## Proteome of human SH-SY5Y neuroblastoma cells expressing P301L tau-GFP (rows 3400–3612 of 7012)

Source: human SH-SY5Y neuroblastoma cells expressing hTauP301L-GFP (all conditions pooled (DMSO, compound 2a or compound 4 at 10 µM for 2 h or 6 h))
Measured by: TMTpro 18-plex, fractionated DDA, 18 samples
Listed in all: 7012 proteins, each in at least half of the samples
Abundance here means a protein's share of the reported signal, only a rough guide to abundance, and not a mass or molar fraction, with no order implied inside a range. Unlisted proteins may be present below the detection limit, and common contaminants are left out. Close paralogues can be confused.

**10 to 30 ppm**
{"Gene name": "AACS", "Protein": "Acetoacetyl-CoA synthetase"}
{"Gene name": "ACAP2", "Protein": "Arf-GAP with coiled-coil, ANK repeat and PH domain-containing protein 2"}
{"Gene name": "ACTR10", "Protein": "Actin-related protein 10"}
{"Gene name": "ACY1", "Protein": "Aminoacylase-1"}
{"Gene name": "ADPGK", "Protein": "ADP-dependent glucokinase"}
{"Gene name": "AKAP17A", "Protein": "A-kinase anchor protein 17A"}
{"Gene name": "AKT2", "Protein": "RAC-beta serine/threonine-protein kinase"}
{"Gene name": "ANAPC5", "Protein": "Anaphase-promoting complex subunit 5"}
{"Gene name": "AP1S1", "Protein": "AP-1 complex subunit sigma-1A"}
{"Gene name": "APOO", "Protein": "MICOS complex subunit MIC26"}
{"Gene name": "APPL2", "Protein": "DCC-interacting protein 13-beta"}
{"Gene name": "ARFGEF2", "Protein": "Brefeldin A-inhibited guanine nucleotide-exchange protein 2"}
{"Gene name": "ARHGAP36", "Protein": "Rho GTPase-activating protein 36"}
{"Gene name": "ARMC9", "Protein": "LisH domain-containing protein ARMC9"}
{"Gene name": "ASH1L", "Protein": "Histone-lysine N-methyltransferase ASH1L"}
{"Gene name": "ASPH", "Protein": "Aspartyl/asparaginyl beta-hydroxylase"}
{"Gene name": "ATG16L1", "Protein": "Autophagy-related protein 16-1"}
{"Gene name": "ATG4B", "Protein": "Cysteine protease ATG4B"}
{"Gene name": "ATP5MK", "Protein": "ATP synthase F(0) complex subunit k, mitochondrial"}
{"Gene name": "AURKB", "Protein": "Aurora kinase B"}
{"Gene name": "BID", "Protein": "BH3-interacting domain death agonist"}
{"Gene name": "BIRC5", "Protein": "Baculoviral IAP repeat-containing protein 5"}
{"Gene name": "C19orf25", "Protein": "UPF0449 protein C19orf25"}
{"Gene name": "CAMSAP2", "Protein": "Calmodulin-regulated spectrin-associated protein 2"}
{"Gene name": "CCDC167", "Protein": "Coiled-coil domain-containing protein 167"}
{"Gene name": "CDC23", "Protein": "Cell division cycle protein 23 homolog"}
{"Gene name": "CDC37L1", "Protein": "Hsp90 co-chaperone Cdc37-like 1"}
{"Gene name": "CDCA7L", "Protein": "Cell division cycle-associated 7-like protein"}
{"Gene name": "CENPB", "Protein": "Major centromere autoantigen B"}
{"Gene name": "CETN3", "Protein": "Centrin-3"}
{"Gene name": "CHMP6", "Protein": "Charged multivesicular body protein 6"}
{"Gene name": "CHP1", "Protein": "Calcineurin B homologous protein 1"}
{"Gene name": "CKS2", "Protein": "Cyclin-dependent kinases regulatory subunit 2"}
{"Gene name": "CLPTM1", "Protein": "Putative lipid scramblase CLPTM1"}
{"Gene name": "COASY", "Protein": "Bifunctional coenzyme A synthase"}
{"Gene name": "COG1", "Protein": "Conserved oligomeric Golgi complex subunit 1"}
{"Gene name": "CTDP1", "Protein": "RNA polymerase II subunit A C-terminal domain phosphatase"}
{"Gene name": "CXXC1", "Protein": "CXXC-type zinc finger protein 1"}
{"Gene name": "CYB5R1", "Protein": "NADH-cytochrome b5 reductase 1"}
{"Gene name": "DDX28", "Protein": "Probable ATP-dependent RNA helicase DDX28"}
{"Gene name": "DDX51", "Protein": "ATP-dependent RNA helicase DDX51"}
{"Gene name": "DHX40", "Protein": "Probable ATP-dependent RNA helicase DHX40"}
{"Gene name": "DPCD", "Protein": "Protein DPCD"}
{"Gene name": "DSN1", "Protein": "Kinetochore-associated protein DSN1 homolog"}
{"Gene name": "DYNC2H1", "Protein": "Cytoplasmic dynein 2 heavy chain 1"}
{"Gene name": "EIF1", "Protein": "Eukaryotic translation initiation factor 1"}
{"Gene name": "EIF2B5", "Protein": "Translation initiation factor eIF2B subunit epsilon"}
{"Gene name": "EIF4E2", "Protein": "Eukaryotic translation initiation factor 4E type 2"}
{"Gene name": "EIF4ENIF1", "Protein": "Eukaryotic translation initiation factor 4E transporter"}
{"Gene name": "FAM120C", "Protein": "Constitutive coactivator of PPAR-gamma-like protein 2"}
{"Gene name": "FAM221A", "Protein": "Protein FAM221A"}
{"Gene name": "FKBP1A", "Protein": "Peptidyl-prolyl cis-trans isomerase FKBP1A"}
{"Gene name": "FKBP7", "Protein": "Peptidyl-prolyl cis-trans isomerase FKBP7"}
{"Gene name": "FNDC3A", "Protein": "Fibronectin type-III domain-containing protein 3A"}
{"Gene name": "FOXK2", "Protein": "Forkhead box protein K2"}
{"Gene name": "GALM", "Protein": "Galactose mutarotase"}
{"Gene name": "GAMT", "Protein": "Guanidinoacetate N-methyltransferase"}
{"Gene name": "GLRX", "Protein": "Glutaredoxin-1"}
{"Gene name": "GLTP", "Protein": "Glycolipid transfer protein"}
{"Gene name": "GNB4", "Protein": "Guanine nucleotide-binding protein subunit beta-4"}
{"Gene name": "GNG2", "Protein": "Guanine nucleotide-binding protein G(I)/G(S)/G(O) subunit gamma-2"}
{"Gene name": "GON4L", "Protein": "GON-4-like protein"}
{"Gene name": "GSN", "Protein": "Gelsolin"}
{"Gene name": "GTPBP10", "Protein": "GTP-binding protein 10"}
{"Gene name": "GUK1", "Protein": "Guanylate kinase"}
{"Gene name": "HAUS1", "Protein": "HAUS augmin-like complex subunit 1"}
{"Gene name": "HAUS5", "Protein": "HAUS augmin-like complex subunit 5"}
{"Gene name": "HECTD3", "Protein": "E3 ubiquitin-protein ligase HECTD3"}
{"Gene name": "HERC1", "Protein": "Probable E3 ubiquitin-protein ligase HERC1"}
{"Gene name": "HMGCL", "Protein": "Hydroxymethylglutaryl-CoA lyase, mitochondrial"}
{"Gene name": "HSDL2", "Protein": "Hydroxysteroid dehydrogenase-like protein 2"}
{"Gene name": "HSPA13", "Protein": "Heat shock 70 kDa protein 13"}
{"Gene name": "IFT81", "Protein": "Intraflagellar transport protein 81 homolog"}
{"Gene name": "IGSF3", "Protein": "Immunoglobulin superfamily member 3"}
{"Gene name": "IKBIP", "Protein": "Inhibitor of nuclear factor kappa-B kinase-interacting protein"}
{"Gene name": "INPP5K", "Protein": "Inositol polyphosphate 5-phosphatase K"}
{"Gene name": "INTS4", "Protein": "Integrator complex subunit 4"}
{"Gene name": "ISLR2", "Protein": "Immunoglobulin superfamily containing leucine-rich repeat protein 2"}
{"Gene name": "KATNA1", "Protein": "Katanin p60 ATPase-containing subunit A1"}
{"Gene name": "KATNB1", "Protein": "Katanin p80 WD40 repeat-containing subunit B1"}
{"Gene name": "KGD4", "Protein": "Alpha-ketoglutarate dehydrogenase component 4"}
{"Gene name": "KIF26B", "Protein": "Kinesin-like protein KIF26B"}
{"Gene name": "KNL1", "Protein": "Outer kinetochore KNL1 complex subunit KNL1"}
{"Gene name": "KNSTRN", "Protein": "Small kinetochore-associated protein"}
{"Gene name": "LIX1L", "Protein": "LIX1-like protein"}
{"Gene name": "LRCH3", "Protein": "DISP complex protein LRCH3"}
{"Gene name": "LRRN1", "Protein": "Leucine-rich repeat neuronal protein 1"}
{"Gene name": "LSM5", "Protein": "U6 snRNA-associated Sm-like protein LSm5"}
{"Gene name": "MAIP1", "Protein": "m-AAA protease-interacting protein 1, mitochondrial"}
{"Gene name": "MAP4K5", "Protein": "Mitogen-activated protein kinase kinase kinase kinase 5"}
{"Gene name": "MAPKAPK2", "Protein": "MAP kinase-activated protein kinase 2"}
{"Gene name": "MAZ", "Protein": "Myc-associated zinc finger protein"}
{"Gene name": "MED16", "Protein": "Mediator of RNA polymerase II transcription subunit 16"}
{"Gene name": "MGA", "Protein": "MAX gene-associated protein"}
{"Gene name": "MMTAG2", "Protein": "Multiple myeloma tumor-associated protein 2"}
{"Gene name": "MOB1A", "Protein": "MOB kinase activator 1A"}
{"Gene name": "MPHOSPH8", "Protein": "M-phase phosphoprotein 8"}
{"Gene name": "MRM3", "Protein": "rRNA methyltransferase 3, mitochondrial"}
{"Gene name": "MRPL18", "Protein": "Large ribosomal subunit protein uL18m"}
{"Gene name": "MRPL22", "Protein": "Large ribosomal subunit protein uL22m"}
{"Gene name": "MRPS33", "Protein": "Small ribosomal subunit protein mS33"}
{"Gene name": "MTF2", "Protein": "Metal-response element-binding transcription factor 2"}
{"Gene name": "MTMR1", "Protein": "Phosphatidylinositol-3-phosphate phosphatase MTMR1"}
{"Gene name": "MTOR", "Protein": "Serine/threonine-protein kinase mTOR"}
{"Gene name": "NAA16", "Protein": "N-alpha-acetyltransferase 16, NatA auxiliary subunit"}
{"Gene name": "NABP2/NABP1", "Protein": "SOSS complex subunit B1"}
{"Gene name": "NACAD", "Protein": "NAC-alpha domain-containing protein 1"}
{"Gene name": "NACC1", "Protein": "Nucleus accumbens-associated protein 1"}
{"Gene name": "NCOA7", "Protein": "Nuclear receptor coactivator 7"}
{"Gene name": "NFU1", "Protein": "NFU1 iron-sulfur cluster scaffold homolog, mitochondrial"}
{"Gene name": "NLE1", "Protein": "Notchless protein homolog 1"}
{"Gene name": "NOPCHAP1", "Protein": "NOP protein chaperone 1"}
{"Gene name": "NSD3", "Protein": "Histone-lysine N-methyltransferase NSD3"}
{"Gene name": "OCIAD2", "Protein": "OCIA domain-containing protein 2"}
{"Gene name": "OGFOD1", "Protein": "Prolyl 3-hydroxylase OGFOD1"}
{"Gene name": "ORC4", "Protein": "Origin recognition complex subunit 4"}
{"Gene name": "ORMDL1", "Protein": "ORM1-like protein 1"}
{"Gene name": "OSBPL9", "Protein": "Oxysterol-binding protein-related protein 9"}
{"Gene name": "OSGEP", "Protein": "tRNA N6-adenosine threonylcarbamoyltransferase"}
{"Gene name": "OTUD7B", "Protein": "OTU domain-containing protein 7B"}
{"Gene name": "PAK1", "Protein": "Serine/threonine-protein kinase PAK 1"}
{"Gene name": "PARN", "Protein": "Poly(A)-specific ribonuclease PARN"}
{"Gene name": "PDLIM3", "Protein": "PDZ and LIM domain protein 3"}
{"Gene name": "PITHD1", "Protein": "PITH domain-containing protein 1"}
{"Gene name": "PLCB4", "Protein": "1-phosphatidylinositol 4,5-bisphosphate phosphodiesterase beta-4"}
{"Gene name": "PLK1", "Protein": "Serine/threonine-protein kinase PLK1"}
{"Gene name": "PMS1", "Protein": "PMS1 protein homolog 1"}
{"Gene name": "POLA2", "Protein": "DNA polymerase alpha subunit B"}
{"Gene name": "POLR2F", "Protein": "DNA-directed RNA polymerases I, II, and III subunit RPABC2"}
{"Gene name": "PPFIA3", "Protein": "Liprin-alpha-3"}
{"Gene name": "PPOX", "Protein": "Protoporphyrinogen oxidase"}
{"Gene name": "PPP3CB", "Protein": "Serine/threonine-protein phosphatase 2B catalytic subunit beta isoform"}
{"Gene name": "PPP4R3B", "Protein": "Serine/threonine-protein phosphatase 4 regulatory subunit 3B"}
{"Gene name": "PRPF18", "Protein": "Pre-mRNA-splicing factor 18"}
{"Gene name": "PRR36", "Protein": "Proline-rich protein 36"}
{"Gene name": "PSMF1", "Protein": "Proteasome inhibitor PI31 subunit"}
{"Gene name": "PURA", "Protein": "Transcriptional activator protein Pur-alpha"}
{"Gene name": "PUS3", "Protein": "tRNA pseudouridine(38/39) synthase"}
{"Gene name": "RAB24", "Protein": "Ras-related protein Rab-24"}
{"Gene name": "RALGAPB", "Protein": "Ral GTPase-activating protein subunit beta"}
{"Gene name": "RANBP6", "Protein": "Ran-binding protein 6"}
{"Gene name": "RAPH1", "Protein": "Ras-associated and pleckstrin homology domains-containing protein 1"}
{"Gene name": "RBBP9", "Protein": "Serine hydrolase RBBP9"}
{"Gene name": "RBFOX2", "Protein": "RNA binding protein fox-1 homolog 2"}
{"Gene name": "RBM33", "Protein": "RNA-binding protein 33"}
{"Gene name": "RBMX2", "Protein": "RNA-binding motif protein, X-linked 2"}
{"Gene name": "RCC1L", "Protein": "RCC1-like G exchanging factor-like protein"}
{"Gene name": "RDH13", "Protein": "Retinol dehydrogenase 13"}
{"Gene name": "RHOT1", "Protein": "Mitochondrial Rho GTPase 1"}
{"Gene name": "RING1", "Protein": "E3 ubiquitin-protein ligase RING1"}
{"Gene name": "RNF114", "Protein": "E3 ubiquitin-protein ligase RNF114"}
{"Gene name": "RNF220", "Protein": "E3 ubiquitin-protein ligase RNF220"}
{"Gene name": "RYBP", "Protein": "RING1 and YY1-binding protein"}
{"Gene name": "SCAF4", "Protein": "SR-related and CTD-associated factor 4"}
{"Gene name": "SCO1", "Protein": "Protein SCO1 homolog, mitochondrial"}
{"Gene name": "SDCBP", "Protein": "Syntenin-1"}
{"Gene name": "SGF29", "Protein": "SAGA-associated factor 29"}
{"Gene name": "SH3PXD2A", "Protein": "SH3 and PX domain-containing protein 2A"}
{"Gene name": "SLC25A15", "Protein": "Mitochondrial ornithine transporter 1"}
{"Gene name": "SLC35B2", "Protein": "Adenosine 3'-phospho 5'-phosphosulfate transporter 1"}
{"Gene name": "SMNDC1", "Protein": "Survival of motor neuron-related-splicing factor 30"}
{"Gene name": "SNF8", "Protein": "Vacuolar-sorting protein SNF8"}
{"Gene name": "SNRNP27", "Protein": "U4/U6.U5 small nuclear ribonucleoprotein 27 kDa protein"}
{"Gene name": "SPATS2", "Protein": "Spermatogenesis-associated serine-rich protein 2"}
{"Gene name": "SPECC1L", "Protein": "Cytospin-A"}
{"Gene name": "SRFBP1", "Protein": "Serum response factor-binding protein 1"}
{"Gene name": "SSNA1", "Protein": "Microtubule nucleation factor SSNA1"}
{"Gene name": "STAM2", "Protein": "Signal transducing adapter molecule 2"}
{"Gene name": "STAT3", "Protein": "Signal transducer and activator of transcription 3"}
{"Gene name": "SUMO3", "Protein": "Small ubiquitin-related modifier 3"}
{"Gene name": "TAF10", "Protein": "Transcription initiation factor TFIID subunit 10"}
{"Gene name": "TAF7", "Protein": "Transcription initiation factor TFIID subunit 7"}
{"Gene name": "TBC1D24", "Protein": "TBC1 domain family member 24"}
{"Gene name": "TBC1D4", "Protein": "TBC1 domain family member 4"}
{"Gene name": "TCEAL5", "Protein": "Transcription elongation factor A protein-like 5"}
{"Gene name": "TCP11L1", "Protein": "T-complex protein 11-like protein 1"}
{"Gene name": "TDP2", "Protein": "Tyrosyl-DNA phosphodiesterase 2"}
{"Gene name": "TDRD3", "Protein": "Tudor domain-containing protein 3"}
{"Gene name": "TGIF2LX/TGIF2LY", "Protein": "Homeobox protein TGIF2LX"}
{"Gene name": "TIGAR", "Protein": "Fructose-2,6-bisphosphatase TIGAR"}
{"Gene name": "TM9SF4", "Protein": "Transmembrane 9 superfamily member 4"}
{"Gene name": "TMEM263", "Protein": "Transmembrane protein 263"}
{"Gene name": "TMEM41B", "Protein": "Transmembrane protein 41B"}
{"Gene name": "TMSB4X", "Protein": "Thymosin beta-4"}
{"Gene name": "TOPBP1", "Protein": "DNA topoisomerase 2-binding protein 1"}
{"Gene name": "TRAF3IP1", "Protein": "TRAF3-interacting protein 1"}
{"Gene name": "TRAPPC11", "Protein": "Trafficking protein particle complex subunit 11"}
{"Gene name": "TRAPPC12", "Protein": "Trafficking protein particle complex subunit 12"}
{"Gene name": "TRMT5", "Protein": "tRNA (guanine(37)-N(1))-methyltransferase"}
{"Gene name": "TRPT1", "Protein": "tRNA 2'-phosphotransferase 1"}
{"Gene name": "UAP1", "Protein": "UDP-N-acetylhexosamine pyrophosphorylase"}
{"Gene name": "UBE3C", "Protein": "Ubiquitin-protein ligase E3C"}
{"Gene name": "ULK3", "Protein": "Serine/threonine-protein kinase ULK3"}
{"Gene name": "UNC5B", "Protein": "Netrin receptor UNC5B"}
{"Gene name": "UNK", "Protein": "RING finger protein unkempt homolog"}
{"Gene name": "URB2", "Protein": "Unhealthy ribosome biogenesis protein 2 homolog"}
{"Gene name": "USF2", "Protein": "Upstream stimulatory factor 2"}
{"Gene name": "USP36", "Protein": "Ubiquitin carboxyl-terminal hydrolase 36"}
{"Gene name": "VTI1B", "Protein": "Vesicle transport through interaction with t-SNAREs homolog 1B"}
{"Gene name": "WAC", "Protein": "WW domain-containing adapter protein with coiled-coil"}
{"Gene name": "XRN1", "Protein": "5'-3' exoribonuclease 1"}
{"Gene name": "YIPF4", "Protein": "Protein YIPF4"}
{"Gene name": "ZFYVE19", "Protein": "Abscission/NoCut checkpoint regulator"}
{"Gene name": "ZKSCAN1", "Protein": "Zinc finger protein with KRAB and SCAN domains 1"}
{"Gene name": "ZNF143", "Protein": "Zinc finger protein 143"}
{"Gene name": "ZNF281", "Protein": "Zinc finger protein 281"}
{"Gene name": "ZNF316", "Protein": "Zinc finger protein 316"}
{"Gene name": "ZNF318", "Protein": "Zinc finger protein 318"}
{"Gene name": "ZNF330", "Protein": "Zinc finger protein 330"}
{"Gene name": "ZNF33A/ZNF33B", "Protein": "Zinc finger protein 33A"}
{"Gene name": "ZNF48", "Protein": "Zinc finger protein 48"}
{"Gene name": "ZWILCH", "Protein": "Protein zwilch homolog"}
{"Gene name": "ZZEF1", "Protein": "Zinc finger ZZ-type and EF-hand domain-containing protein 1"}